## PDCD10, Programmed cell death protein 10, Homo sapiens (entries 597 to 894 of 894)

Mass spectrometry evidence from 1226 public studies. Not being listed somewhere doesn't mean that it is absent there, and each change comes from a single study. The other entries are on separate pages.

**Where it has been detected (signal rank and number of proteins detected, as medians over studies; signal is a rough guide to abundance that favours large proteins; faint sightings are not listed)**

- SNU-C5 cells (Homo sapiens with Escherichia coli) [rank 3000 of 9100 (1 study)]
- H1792 cells [rank 1700 of 2900 (1 study)]
- HK-2 cells [rank 2200 of 4600 (2 studies, 1500 to 2800)]
- HaCaT cells (Homo sapiens with Human alphaherpesvirus 1) [rank 2400 of 5800 (1 study)]
- amnion [rank 1500 of 2100 (1 study)]
- A549 cells (Homo sapiens with Human adenovirus C serotype 5) [rank 2400 of 5600 (1 study)]
- uterine fluid [rank 1600 of 2400 (1 study)]
- foreskin fibroblasts [rank 1800 of 3000 (3 studies, 1300 to 3100)]
- C-28/I2 cells [rank 2000 of 3800 (1 study)]
- monocyte-derived dendritic cells [rank 1500 of 2100 (1 study)]
- colon submucosa/wall [rank 1800 of 3000 (1 study)]
- colon mucosa [rank 2100 of 4200 (3 studies, 1700 to 2100)]
- 293T cells [rank 2400 of 5400 (2 studies, 1600 to 3100)]
- left atrium [rank 2300 of 5300 (1 study)]
- Hs 578T cells [rank 2400 of 5600 (2 studies, 1900 to 2900)]
- NCI-H1650 cells [rank 1900 of 3300 (1 study)]
- heart left ventricle [rank 2700 of 6800 (2 studies, 1900 to 3400)]
- Huh7 cells (Homo sapiens with Severe acute respiratory syndrome coronavirus 2) [rank 2500 of 5900 (2 studies, 1700 to 3200)]
- SNU-C5 cells [rank 2900 of 8000 (1 study)]
- HGEK-16 gingival keratinocytes (Homo sapiens with Aggregatibacter aphrophilus with Aggregatibacter actinomycetemcomitans) [rank 1900 of 3300 (1 study)]
- pancreatic islets [rank 2200 of 4700 (3 studies, 1200 to 2400)]
- meningioma [rank 1500 of 2100 (1 study)]
- KMS-34 cells [rank 2200 of 4700 (1 study)]
- placenta barrier model [rank 2700 of 7000 (1 study)]
- SK-MEL-239 cells [rank 2300 of 4700 (1 study)]
- renal proximal tubular epithelial cells [rank 2900 of 7500 (1 study)]
- blastocyst [rank 2500 of 5800 (1 study)]
- skeletal muscle fibers [rank 1900 of 3200 (1 study)]
- OMM2.5 cells [rank 1900 of 3400 (1 study)]
- renal proximal tubular epithelial cells (Homo sapiens with BK polyomavirus) [rank 2900 of 7500 (1 study)]
- HGEK-16 gingival keratinocytes (Homo sapiens with Aggregatibacter aphrophilus) [rank 1900 of 3300 (1 study)]
- kidney cortex [rank 1900 of 3100 (3 studies, 340 to 1900)]
- SK-HEP-1 cells [rank 2000 of 3600 (1 study)]
- lung microvascular endothelial cells [rank 2300 of 4600 (1 study)]
- K029A cells [rank 2700 of 6300 (1 study)]
- patient-derived glioblastoma cells [rank 2200 of 4100 (1 study)]
- cerebellum [rank 2100 of 3800 (3 studies, 1800 to 2500)]
- left ventricle [rank 2400 of 5000 (5 studies, 2200 to 3600)]
- cancer cell lines [rank 2800 of 6900 (2 studies, 2700 to 3000)]
- soleus muscle [rank 2000 of 3600 (1 study)]
- 92-1 cells [rank 1800 of 2900 (1 study)]
- temporal lobe [rank 2100 of 3800 (1 study)]
- mesenchymal stem cells [rank 2700 of 6300 (3 studies, 1800 to 3800)]
- LNCaP AI cells [rank 2800 of 6700 (1 study)]
- brain [rank 2500 of 5100 (3 studies, 1300 to 3000)]
- ACH-3P cells [rank 1800 of 2600 (1 study)]
- 2102Ep cells [rank 2000 of 3200 (1 study)]
- dentate gyrus [rank 2400 of 4900 (1 study)]
- endothelial cells [rank 2300 of 4300 (1 study)]
- embryoid bodies [rank 3000 of 7200 (1 study)]
- 293T cells (Homo sapiens with Severe acute respiratory syndrome coronavirus 2) [rank 3000 of 7600 (1 study)]
- glioblastoma tumor [rank 2000 of 3100 (1 study)]
- occipital cortex [rank 2200 of 3800 (1 study)]
- double-positive cells [rank 2700 of 5800 (1 study)]
- iPSC-derived neurons [rank 2900 of 6800 (6 studies, 1300 to 5300)]
- SGBS preadipocytes [rank 1800 of 2600 (1 study)]
- Expi293F cells [rank 2100 of 3400 (1 study)]
- iPSC-derived cardioids [rank 2400 of 4600 (1 study)]
- HGEK-16 gingival keratinocytes [rank 2000 of 3100 (1 study)]
- germinal vesicle oocytes [rank 2800 of 6000 (1 study)]
- SCC13 cells [rank 2400 of 4400 (1 study)]
- NLF cells [rank 2200 of 3600 (1 study)]
- OV231 cells [rank 3100 of 7200 (1 study)]
- MOLT-4 cells [rank 2700 of 5600 (2 studies, 2000 to 3400)]
- N/TERT-1 keratinocytes [rank 3000 of 6900 (1 study)]
- acute myeloid leukemia cells [rank 2400 of 4300 (1 study)]
- hippocampal graft (Homo sapiens with Mus musculus) [rank 3200 of 7600 (1 study)]
- right atrium [rank 2600 of 5200 (2 studies, 2500 to 2800)]
- white matter [rank 2700 of 5200 (2 studies, 2400 to 2900)]
- HFFF-TERT fibroblasts (Homo sapiens with Human betaherpesvirus 5) [rank 3100 of 7000 (2 studies, 2600 to 3500)]
- IGROV1 cells [rank 2700 of 5200 (1 study)]
- ovarian carcinoma [rank 2500 of 4400 (1 study)]
- SCaBER cells [rank 2700 of 5400 (1 study)]
- right atrial appendage [rank 2300 of 3900 (1 study)]
- liver [rank 2600 of 4900 (15 studies, middle half 2100 to 2700)]
- nasal epithelium ALI culture (Homo sapiens with Severe acute respiratory syndrome coronavirus 2) [rank 2400 of 4300 (1 study)]
- primary hepatocytes [rank 2700 of 5400 (2 studies, 2700 to 2800)]
- MCF7 and T47D cells [rank 3200 of 7400 (1 study)]
- skeletal muscle myotubes [rank 2200 of 3300 (1 study)]
- cardiac microtissue [rank 2200 of 3300 (1 study)]
- meibomian gland carcinoma cells [rank 2300 of 3800 (1 study)]
- nasal epithelium ALI culture [rank 2500 of 4300 (1 study)]
- sperm [rank 2700 of 5000 (4 studies, 2200 to 3400)]
- A549 cells (Homo sapiens with Severe acute respiratory syndrome coronavirus 2) [rank 2400 of 4100 (4 studies, 1200 to 3100)]
- NCI-H1975 cells [rank 3400 of 7900 (1 study)]
- H226 cells [rank 2100 of 3100 (1 study)]
- 451Lu cells [rank 2400 of 4000 (1 study)]
- hepatocyte spheroids [rank 2200 of 3200 (1 study)]
- HSMM-C3 cells [rank 2500 of 4100 (1 study)]
- 1BR3-hTERT cells [rank 3400 of 7400 (1 study)]
- HCCLM3 cells [rank 3000 of 5800 (1 study)]
- neurons [rank 3000 of 5800 (1 study)]
- MEL202 R625G-DEG cells [rank 3500 of 7900 (1 study)]
- SK-N-BE(2) cells (Homo sapiens with Human alphaherpesvirus 3) [rank 3000 of 5600 (1 study)]
- MRC-5 cells (Homo sapiens with Simian adenovirus Y25 with Severe acute respiratory syndrome coronavirus 2) [rank 3100 of 5900 (1 study)]
- adrenal gland [rank 3200 of 6300 (3 studies, 1600 to 4000)]
- craniopharyngioma [rank 2900 of 5300 (1 study)]
- AML blasts [rank 3000 of 5800 (2 studies, 1800 to 4300)]
- proximal tubular epithelial cells [rank 3200 of 6400 (1 study)]
- AC16 cells (Homo sapiens with Severe acute respiratory syndrome coronavirus 2) [rank 2700 of 4400 (1 study)]
- Huh7 cells (Homo sapiens with MERS coronavirus) [rank 3400 of 6900 (1 study)]
- LM2 cells [rank 3600 of 7400 (1 study)]
- prefrontal cortex [rank 3800 of 8500 (1 study)]
- choroid plexus organoids [rank 3300 of 6300 (1 study)]
- iPSC-derived astrocytes [rank 3500 of 6800 (4 studies, 2100 to 4100)]
- LGG275 astrocytoma cells [rank 3100 of 5300 (1 study)]
- hepatocytes [rank 2900 of 4800 (2 studies, 2500 to 3400)]
- SK-N-SH cells (Homo sapiens with Severe acute respiratory syndrome coronavirus 2) [rank 2900 of 4600 (1 study)]
- endometrium [rank 2700 of 4000 (1 study)]
- hippocampus [rank 3000 of 4800 (3 studies, 2600 to 3500)]
- diffuse intrinsic pontine glioma cells [rank 2600 of 3800 (1 study)]
- pleura [rank 3300 of 5500 (1 study)]
- RH36 cells [rank 2900 of 4300 (1 study)]
- testis [rank 3300 of 5700 (1 study)]
- differentiated neural progenitor cells [rank 3400 of 5900 (1 study)]
- pancreatic neuroendocrine neoplasm [rank 3700 of 7000 (1 study)]
- perirhinal cortex [rank 3100 of 4900 (1 study)]
- HEK293T cells (Homo sapiens with Severe acute respiratory syndrome coronavirus 2) [rank 3200 of 5200 (1 study)]
- midbrain organoids [rank 3600 of 6300 (1 study)]
- iPSC-derived neural cells [rank 4100 of 8300 (1 study)]
- tumor [rank 3600 of 6200 (1 study)]
- cultured breast cell line [rank 3900 of 6900 (1 study)]
- cortical organoids [rank 3200 of 4900 (3 studies, 1900 to 3600)]
- liver spheroids [rank 3600 of 5900 (1 study)]
- RC-K8 cells [rank 4100 of 7800 (1 study)]
- HMC3 cells [rank 4300 of 8100 (2 studies, 4200 to 4300)]
- HFFF-TERT fibroblasts (Homo sapiens with human cytomegalovirus) [rank 3700 of 5800 (1 study)]
- CA1 region of hippocampus [rank 3500 of 5300 (1 study)]
- D283 Med cells [rank 4800 of 9600 (1 study)]
- iPSC-derived neuronal cells [rank 4300 of 7600 (1 study)]
- TIG-3 cells [rank 4100 of 6700 (1 study)]
- THP-1 macrophages (Homo sapiens with Vaccinia virus) [rank 4400 of 7200 (1 study)]
- DKFZ-BT40 cells [rank 3900 of 5600 (1 study)]
- 2-cell embryo [rank 4100 of 6100 (1 study)]
- telencephalic organoids [rank 4100 of 5900 (1 study)]
- metastatic pancreatic ductal adenocarcinoma tumor [rank 4500 of 7000 (1 study)]
- fibroblasts (Homo sapiens with Human betaherpesvirus 5) [rank 4600 of 6900 (1 study)]
- iPSC-derived astrocytes (Homo sapiens with JC polyomavirus) [rank 5100 of 7600 (1 study)]

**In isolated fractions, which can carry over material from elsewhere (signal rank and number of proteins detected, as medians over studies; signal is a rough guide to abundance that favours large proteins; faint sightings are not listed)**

- MCF10A cells, extracellular vesicles [rank 160 of 2100 (1 study)]
- amniotic fluid, extracellular vesicles [rank 220 of 3400 (3 studies, 160 to 460)]
- blood plasma, extracellular vesicles [rank 280 of 2000 (4 studies, 170 to 410)]
- nasal epithelial cells, mucus [rank 500 of 4000 (1 study)]
- PANC-1 cells, extracellular vesicles [rank 420 of 2500 (1 study)]
- urine, extracellular vesicles [rank 340 of 1600 (4 studies, 160 to 350)]
- bronchial epithelial cells, mucus [rank 530 of 4000 (1 study)]
- MOLM-14 cells, extracellular vesicles [rank 460 of 2800 (1 study)]
- HEK293T cells, extracellular vesicles [rank 600 of 4200 (1 study)]
- HT-29 cells, extracellular vesicles [rank 450 of 2300 (1 study)]
- KE-37 cells, centrosomes [rank 550 of 3000 (1 study)]
- MDA-MB-231 cells, extracellular vesicles [rank 470 of 2100 (1 study)]
- trophectoderm stem cells, extracellular vesicles [rank 500 of 2300 (1 study)]
- neutrophils, cytosol [rank 430 of 1500 (1 study)]
- BLaER1 cells, chromatin [rank 760 of 4800 (1 study)]
- DOK cells, migrasomes [rank 530 of 2300 (1 study)]
- Jurkat cells, extracellular vesicles [rank 720 of 4100 (2 studies, 660 to 780)]
- PLB-985 cells, extracellular vesicles (Homo sapiens with Aspergillus fumigatus) [rank 440 of 1500 (1 study)]
- ARPE-19 cells, extracellular vesicles [rank 470 of 1700 (1 study)]
- aorta, heparin cation exchange peak [rank 500 of 1900 (1 study)]
- BEAS-2B cells, cytoplasm [rank 740 of 3800 (1 study)]
- IMR-90 cells, soluble fraction [rank 1000 of 7100 (1 study)]
- P493-6 cells, membranes [rank 660 of 2700 (1 study)]
- BEAS-2B cells, nucleus [rank 760 of 3600 (1 study)]
- apoptotic bodies, extracellular vesicles [rank 620 of 2200 (1 study)]
- SW480 cells, culture medium [rank 620 of 2200 (1 study)]
- HEK293F cells, cytoplasm [rank 1000 of 5700 (1 study)]
- seminal plasma, extracellular vesicles [rank 650 of 2200 (1 study)]
- MIA PaCa-2 cells, membranes [rank 660 of 2300 (1 study)]
- MCF7 cells, extracellular vesicles [rank 710 of 2600 (1 study)]
- NCI-H358 cells in decellularized lung scaffold, extracellular matrix extract (Homo sapiens with Rattus norvegicus) [rank 760 of 3000 (1 study)]
- foreskin fibroblasts, cytoplasm [rank 1100 of 5900 (1 study)]
- blood plasma, depleted of abundant proteins [rank 750 of 2600 (4 studies, 600 to 900)]
- brain microvascular endothelial cells, extracellular vesicles [rank 800 of 2900 (1 study)]
- colorectal cancer organoids, culture medium [rank 910 of 3700 (1 study)]
- HEK293 cells, nucleoplasm [rank 1100 of 4000 (1 study)]
- neuroblastoma xenograft, plasma membrane [rank 1200 of 4400 (1 study)]
- MDA-MB-231 cells, cytosol [rank 1200 of 4200 (1 study)]
- LAPC-4 cells, extracellular vesicles [rank 1400 of 5600 (1 study)]
- MDA-MB-231 cells, nucleus [rank 1300 of 4600 (1 study)]
- SH-SY5Y cells, plasma membrane [rank 1300 of 4600 (1 study)]
- engineered vascular tissue, soluble extract [rank 1800 of 8100 (1 study)]
- A549 cells, early endosomes (Homo sapiens with Influenza A virus) [rank 1700 of 7400 (1 study)]
- HEK293 cells, mitochondria [rank 1900 of 7000 (2 studies, 1800 to 1900)]

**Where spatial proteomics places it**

- cytosol [NCI-H1975 cells, HEK293 cells, SGBS adipocytes, SGBS preadipocytes, A549 cells]
- cytoplasm [MRC-5 cells, fibroblasts]

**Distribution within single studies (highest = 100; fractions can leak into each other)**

- HCC1937 cells 100, SUM185PE cells 63, MDA-MB-468 cells 63, MDA-MB-231 cells 54, down to MDA-MB-453 cells 46
- SET-2 cells 100, SD-1 cells 96, HEL92.1.7 cells 90, ME-1 cells 80, down to THP-1 cells 31
- RPMI-7951 cells 100, SK-MEL-3 cells 97, SK-MEL-1 cells 41, G-361 cells 37, down to SH-4 cells 25
- TALL-104 cells 100, RPMI-8402 cells 79, MOLT-13 cells 75, LC4-1 cells 74, down to 697 cells 47
- fractions of trophectoderm stem cells: extracellular vesicles 100, whole 22
- CAL-33 cells 100, SK-N-AS cells 79, Jurkat cells 56, HEK293T cells 42
- A431 cells 100, K562 cells 79, MCF7 cells 62, LPS141 cells 56, down to NCI-H1975 cells 10
- AsPC-1 cells 100, HPAC cells 67, Panc 10.05 cells 47, SW1990 cells 34, down to MIA PaCa-2 cells 22
- NCI-H1437 cells culture medium 100, NCI-H23 cells culture medium 46, NCI-H1975 cells culture medium 14
- PANC-1 cells 100, PANC-1 and stellate cell co-culture 78
- SK-OV-3 cells 100, CaOV3 cells 96, JHOC-5 cells 94, A2780 cells 81, down to IGROV1 cells 30
- fractions of MDA-MB-231 cells: large extracellular vesicles 100, motile vesicles 35, blebbisomes 33, small extracellular vesicles 27

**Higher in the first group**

- human 22Rv1 prostate cancer cells; PeS-9 (4 µM, 48 h) vs DMSO vehicle: quantified only in PeS-9 48 h (n=3)
- chromatin fraction of human BLaER1 cells; 24 h after induction vs uninduced, both DMSO vehicle: 1.5-fold (n=3)
- human Calu-3 cells; SARS-CoV-2 infection (24 h) vs mock: 1.4-fold (n=3)
- patient-derived GNS166 glioma stem cells cultured as adherent neural stem cell cultures; 5 µM FRB44 vs untreated: 1.8-fold (n=4)
- patient-derived GNS166 glioma stem cells cultured as adherent neural stem cell cultures; 5 µM FRB56 vs untreated: 1.7-fold (n=4)
- human HEK293T cells; MG132 vs DMSO in cysteine-free medium: 2-fold (n=4)
- human induced pluripotent stem cells 201B7 vs human dermal fibroblasts HDF1388 in culture; iPSC 201B7 vs parental dermal fibroblasts: 1.7-fold (n=3)
- human induced pluripotent stem cells differentiated into keratinocytes in culture; day 17 of differentiation vs day 0: 1.9-fold (n=5)
- human jejunal enteroids derived from adult stem cells; apical-out suspension culture vs Matrigel culture, both in differentiation medium for 6 days: 1.6-fold (n=4)
- formalin-fixed paraffin-embedded liver tissue from patients with hepatocellular carcinoma; lymphocyte-rich hepatocellular carcinoma vs adjacent normal tissue: 1.6-fold (n=13)
- human MM.1S multiple myeloma cells; E14 (1 µM, 18 h) vs DMSO: 1.7-fold (n=4)
- formalin-fixed paraffin-embedded pancreas tissue from people; acinar cell carcinoma vs normal: 1.8-fold (n=9)
- formalin-fixed paraffin-embedded pancreas tissue from people; pancreatoblastoma vs normal: 1.5-fold (n=9)
- formalin-fixed paraffin-embedded pancreas tissue from people; pancreatic ductal adenocarcinoma vs normal: 2.1-fold (n=9)
- sonicate fluid from arthroplasty components removed at revision surgery from people; periprosthetic joint infection vs non-infectious arthroplasty failure: 1.7-fold (n=24)
- culture supernatant of human THP-1 cells; TNF plus cycloheximide (4 h) vs before treatment: 4.8-fold (n=4)
- culture supernatant of human THP-1 cells; TNF plus cycloheximide (24 h) vs before treatment: 3.5-fold (n=4)

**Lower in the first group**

- primary B cells isolated from human peripheral blood and cultured; EBV infection (4 days) vs uninfected: 1.4-fold (n=3)
- primary B cells isolated from human peripheral blood and cultured; EBV infection (7 days) vs uninfected: 1.4-fold (n=3)
- primary B cells isolated from human peripheral blood and cultured; EBV infection (14 days) vs uninfected: 1.3-fold (n=3)
- human bone marrow-derived mesenchymal stromal cells expanded in culture; adipogenic differentiation (14 days) vs undifferentiated: 2.3-fold (n=5)
- human BT-549 breast cancer cells vs human MCF-10A breast epithelial cells; BT-549 triple-negative breast cancer cells vs non-tumorigenic MCF-10A cells: 1.6-fold (n=9)
- human cerebral organoids derived from stem cells; day 25 vs day 0 of differentiation: 1.6-fold (n=4)
- human cerebral organoids derived from stem cells; day 43 vs day 0 of differentiation: 1.5-fold (n=4)
- human cerebral organoids derived from stem cells; day 120 vs day 0 of differentiation: 1.4-fold (n=4)
- 10-week cortical organoids differentiated from human induced pluripotent stem cells vs human induced pluripotent stem cells (UCLiOO017-A-1 line); cortical organoids (BrainPhys medium) vs undifferentiated iPSCs: 1.8-fold (n=3)
- human neocortex-derived neuroepithelial stem cell cultures; 30 days of differentiation vs undifferentiated stem cells: 1.8-fold (n=3)
- human neocortex-derived neuroepithelial stem cell cultures; 60 days of differentiation vs undifferentiated stem cells: 2.1-fold (n=3)
- human neocortex-derived neuroepithelial stem cell cultures; 90 days of differentiation vs undifferentiated stem cells: 2-fold (n=3)
- human neocortex-derived neuroepithelial stem cell cultures; 120 days of differentiation vs undifferentiated stem cells: 2.1-fold (n=2)
- human EW-1 Ewing sarcoma cells with doxycycline-inducible EWSR1-FLI1 shRNA; doxycycline-induced EWSR1-FLI1 knockdown vs untreated: 1.5-fold (n=3)
- human imBMEP-A immortalized bone marrow erythroid progenitor cells; day 7 vs day 0 of differentiation: 2.6-fold (n=8)
- human hiPSC-derived Ngn2-induced neurons vs human hiPSCs; Ngn2-induced neurons (18 days) vs hiPSCs: 2.2-fold (n=2)
- H9 human embryonic stem cells differentiating into induced neurons by NGN2 induction; day 4 vs day 0 of neuronal differentiation: 1.4-fold (n=2)
- H9 human embryonic stem cells differentiating into induced neurons by NGN2 induction; day 6 vs day 0 of neuronal differentiation: 1.6-fold (n=2)
- H9 human embryonic stem cells differentiating into induced neurons by NGN2 induction; day 8 vs day 0 of neuronal differentiation: 1.5-fold (n=2)
- H9 human embryonic stem cells differentiating into induced neurons by NGN2 induction; day 10 vs day 0 of neuronal differentiation: 1.6-fold (n=2)
- H9 human embryonic stem cells differentiating into induced neurons by NGN2 induction; day 12 vs day 0 of neuronal differentiation: 1.6-fold (n=2)
- human iPSC-derived NGN2-induced glial-free excitatory neurons (igNeurons) differentiated from iPSCs; day 40 neurons vs undifferentiated iPSCs: 1.7-fold (n=3)
- human iPSC-derived cells carrying doxycycline-inducible NGN2, cultured feeder-free; day 14 of neuronal induction vs undifferentiated iPSCs: 2-fold (n=3)
- small extracellular vesicles from the supernatant of human iPSC-derived astrocytes; JC polyomavirus infection (day 14) vs mock infection: 1.8-fold (n=4)
- small extracellular vesicles from the supernatant of human iPSC-derived astrocytes; JC polyomavirus infection (day 21) vs mock infection: 2.1-fold (n=4)
- human KOLF2.1J iPSCs differentiated into neurons in culture; day 3 of neuronal differentiation vs undifferentiated iPSCs: 1.7-fold (n=5)
- human KOLF2.1J iPSCs differentiated into neurons in culture; day 7 of neuronal differentiation vs undifferentiated iPSCs: 1.7-fold (n=5)
- human KOLF2.1J iPSCs differentiated into neurons in culture; day 10 of neuronal differentiation vs undifferentiated iPSCs: 1.9-fold (n=5)
- human KOLF2.1J iPSCs differentiated into neurons in culture; day 14 of neuronal differentiation vs undifferentiated iPSCs: 2.2-fold (n=5); this study has 2 more such comparisons
- human NGN3-inducible iPSC-derived neurons (NGN3m line) differentiated in culture; day 3 vs day 0 of doxycycline-induced NGN3 differentiation: 1.5-fold (n=3)
- human NGN3-inducible iPSC-derived neurons (NGN3m line) differentiated in culture; day 5 vs day 0 of doxycycline-induced NGN3 differentiation: 1.5-fold (n=3)
- human Ff-I01 iPSCs differentiated into hepatocyte-like cells in 2D culture; day 7 of differentiation vs day 0 iPSCs: 1.6-fold (n=3)
- human Ff-I01 iPSCs differentiated into hepatocyte-like cells in 2D culture; day 9 of differentiation vs day 0 iPSCs: 1.4-fold (n=3)
- human Ff-I01 iPSCs differentiated into hepatocyte-like cells in 2D culture; day 11 of differentiation vs day 0 iPSCs: 1.6-fold (n=3)
- human Ff-I01 iPSCs differentiated into hepatocyte-like cells in 2D culture; day 13 of differentiation vs day 0 iPSCs: 1.8-fold (n=3)
- human Ff-I01 iPSCs differentiated into hepatocyte-like cells in 2D culture; day 17 of differentiation vs day 0 iPSCs: 1.5-fold (n=2)
- immortalized human KM155C25 skeletal muscle satellite cells; differentiation day 4 (96 h) vs proliferating myoblasts (day -1): 1.3-fold (n=3)
- fresh-frozen tumour tissue from patients with liver or bile duct cancers; hepatocellular carcinoma vs intrahepatic cholangiocarcinoma on normal liver: 2.1-fold (n=6)
- human LNCaP prostate cancer cells vs human RWPE-1 benign prostate epithelial cells; LNCaP prostate cancer cells vs benign RWPE-1 cells, both in MEM: 2.2-fold (n=3)
- extracellular vesicles secreted by human MOLM-14 acute myeloid leukemia cells; 100 nM crenolanib vs DMSO control: 1.5-fold (n=3)
- extracellular vesicles secreted by human MOLM-14 acute myeloid leukemia cells; 10 nM crenolanib plus 50 nM HPI-1 vs DMSO control: 1.3-fold (n=3)
- 3D neural stem cell spheroids derived from human SBAD2 iPSCs by neural induction vs human SBAD2 induced pluripotent stem cells; day 21 neural stem cells vs day 0 iPSCs: 1.8-fold (n=5)
- human PaTu-8902 pancreatic cancer cells; 500 nM brequinar (7 days) vs DMSO: 1.4-fold (n=3)
- human PaTu-8902 pancreatic cancer cells; 5 uM brequinar (7 days) vs DMSO: 1.4-fold (n=3)
- human RD-ES Ewing sarcoma cells with doxycycline-inducible EWSR1-FLI1 shRNA; doxycycline-induced EWSR1-FLI1 knockdown vs untreated: 1.7-fold (n=3)
- human ReNcell neural stem cells differentiated into neurons; day 3 vs day 0 of neuronal induction, 2D culture: 1.4-fold (n=2)
- human ReNcell neural stem cells differentiated into neurons; day 8 vs day 0 of neuronal induction, 2D culture: 1.7-fold (n=2)
- human ReNcell neural stem cells differentiated into neurons; day 18 vs day 0 of neuronal induction, 2D culture: 2-fold (n=2)
- human ReNcell neural stem cells differentiated into neurons; day 8 vs day 0 of neuronal induction, 3D culture: 1.6-fold (n=2)
- human ReNcell neural stem cells differentiated into neurons; day 18 vs day 0 of neuronal induction, 3D culture: 2-fold (n=2)
- human SH-SY5Y neuroblastoma cells; differentiated vs undifferentiated, wild type: 1.6-fold (n=3)
- human SKOV3-IP1 ovarian cancer cells; 500 nM decitabine vs untreated: 2-fold (n=3)

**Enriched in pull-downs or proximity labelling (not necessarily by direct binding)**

- His-PARP10 pull-downs from human HCT116 cell lysate; PARP10 pull-down vs control pull-down: quantified only in PARP10 (n=4)
- antibody-guided proximity-labeling pull-downs from human HEK293T cells; anti-TOMM20 antibody vs control IgG: 6.6-fold (n=3)
- Strep-Tactin pull-downs from human HEK293T cells; AKAP2 pull-down vs empty vector pull-down: quantified only in AKAP2 bait (n=3)
- anti-FLAG pull-downs from human HEK293T cells; RPL28-9xFLAG pull-down vs parental HEK293T pull-down: 4.2-fold (n=4)
- anti-FLAG pull-downs from human HEK293T cells; RPS18-9xFLAG pull-down vs parental HEK293T pull-down: 4.3-fold (n=4)
- immunoprecipitates from oocyte-like cells differentiated from human H9 embryonic stem cells with BMP4 and BOLL overexpression; anti-BOLL pull-down vs IgG control pull-down: 3.6-fold (n=2)
- anti-telomere-factor ChIP pull-downs of crosslinked chromatin from human U2OS cells; TRF2 ChIP vs IgG ChIP: quantified only in TRF2 ChIP (n=4)
- anti-TRF2 ChIP from crosslinked human U2OS cells vs anti-IgG ChIP from crosslinked human U2OS cells; TRF2 ChIP vs IgG ChIP: quantified only in TRF2 ChIP (n=4)

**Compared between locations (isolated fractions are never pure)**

- Homo sapiens; primary adipocytes vs stromal vascular fraction: 1.6-fold lower (n=7)
- guanidine-HCl extracts of thoracic aortic aneurysm tissue from patients; anion exchange late peak vs protein extract: 38-fold lower (n=4)
- Homo sapiens cardiac progenitor cells extracellular vesicles; P1 subpopulation vs unfractionated bulk sEVs: 2.1-fold higher (n=4)
- Homo sapiens CD4+ T cells; nucleus vs cytosol, resting cells: 2.1-fold lower (n=3)
- Homo sapiens CD4+ T cells; membrane/organelle fraction vs cytosol, resting cells: 1.7-fold lower (n=3)
- Homo sapiens cultured cells; nucleus vs cytoplasm in mock-infected cells: 5-fold lower (n=4)
- laser-capture microdissected formalin-fixed lung tissue from humans; fibroblastic foci vs IPF alveoli: 2-fold lower (n=12)
- Homo sapiens foreskin fibroblasts; nuclear vs cytoplasmic fraction, mock-infected: 6.4-fold lower (n=3)
- Homo sapiens HEK293F cells; nuclear fraction vs cytoplasmic fraction: 2.8-fold lower (n=4)
- human HEK293T cells expressing cleavable epitope-tagged REEP5; microsomes vs cell lysate: 1.4-fold lower (n=3)
- Homo sapiens; hepatic stellate cells vs hepatocytes: 4.5-fold higher (n=3)
- Homo sapiens; HT-29 cells vs iPSCs: 1.3-fold higher (n=3)
- extracellular vesicles from conditioned medium of human Jurkat cells; 30,000 g pellet vs 10,000 g pellet: 1.9-fold higher (n=3)
- extracellular vesicles from conditioned medium of human Jurkat cells; 100,000 g pellet vs 10,000 g pellet: 2.5-fold higher (n=3)
- Homo sapiens; liver sinusoidal endothelial cells vs hepatocytes: 3.4-fold higher (n=3)
- Homo sapiens; MCF-7 vs HEK293 cells: 1.7-fold higher (n=3)
- human neural stem cells; nucleus vs cytosol: 1.6-fold lower (n=4)
- Homo sapiens; hSYN1::dTomato+ neurons vs SOX2::EGFP+ progenitors at day 40: 1.5-fold lower (n=3)
- human SW480 colorectal cancer cells; small extracellular vesicles vs cell lysate: 17-fold higher (n=3)
- human SW480 colorectal cancer cells; large extracellular vesicles vs cell lysate: 15-fold higher (n=3)
- human SW480 colorectal cancer cells; small membrane-bound remnants vs cell lysate: 5.2-fold higher (n=3)
- human SW620 colorectal cancer cells; small extracellular vesicles vs cell lysate: 12-fold higher (n=3)
- human SW620 colorectal cancer cells; large extracellular vesicles vs cell lysate: 9.7-fold higher (n=3)
- human SW620 colorectal cancer cells; small membrane-bound remnants vs cell lysate: 2.8-fold higher (n=3)
- Homo sapiens trophectoderm stem cells; extracellular vesicles vs whole cell lysate: 4.8-fold higher (n=6)